MRPL35 (Large ribosomal subunit protein mL38), Saccharomyces cerevisiae

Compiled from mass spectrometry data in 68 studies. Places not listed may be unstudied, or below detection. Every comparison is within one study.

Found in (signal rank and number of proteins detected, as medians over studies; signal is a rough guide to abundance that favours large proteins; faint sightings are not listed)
- meiotic cells; no. 1300 of 2600 (1 study)
- cultured cells; no. 1600 of 3500 (55 studies, middle half 1200 to 2000)

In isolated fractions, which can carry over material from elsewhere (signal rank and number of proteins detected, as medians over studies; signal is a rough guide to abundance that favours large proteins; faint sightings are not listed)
- cultured cells, mitochondria; no. 160 of 2600 (7 studies, 51 to 550)
- cultured cells, 3,000 g pellet; no. 500 of 3900 (1 study)
- cultured cells, 1,000 g pellet; no. 690 of 3900 (1 study)
- cultured cells, ribosomes; no. 530 of 1900 (1 study)
- cultured cells, 78,000 g pellet; no. 720 of 2800 (1 study)
- cultured cells, chromatin; no. 890 of 4000 (1 study)
- cultured cells, nucleus; no. 820 of 3400 (2 studies, 750 to 890)

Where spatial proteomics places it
- mitochondrion; yeast cells

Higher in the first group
- atg13 deletion vs wild type, both under nitrogen starvation, in Saccharomyces cerevisiae W303-derived yeast cells: 1.5-fold (n=3)
- ethanol vs glucose as carbon source, wild type, in Saccharomyces cerevisiae cells: 2.2-fold (n=4)

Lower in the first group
- nitrogen limitation (C/N 50) vs carbon limitation, in Saccharomyces cerevisiae chemostat cultures at dilution rate 0.2 per hour: 1.5-fold (n=2)
- 37 °C vs 23 °C in wild type, in mitochondria isolated from Saccharomyces cerevisiae YPH499 cells: 1.6-fold (n=4)

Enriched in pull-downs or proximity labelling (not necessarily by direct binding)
- HA-PUB1 WT pull-down vs background control pull-down, in anti-HA pull-downs from Saccharomyces cerevisiae cell lysates: 11-fold (n=5)
- HA-PUB1 mutant N pull-down vs background control pull-down, in anti-HA pull-downs from Saccharomyces cerevisiae cell lysates: 5-fold (n=5)
- Prp43-TAP pull-down vs untagged control pull-down, in TAP pull-downs from Saccharomyces cerevisiae BY4741 cells grown in YPD: quantified only in Prp43-TAP (n=4)
- FLAG-tagged Jlp2 pull-down vs HA-tagged Jlp2 control, in anti-FLAG pull-downs from Saccharomyces cerevisiae cells: 15-fold (n=4)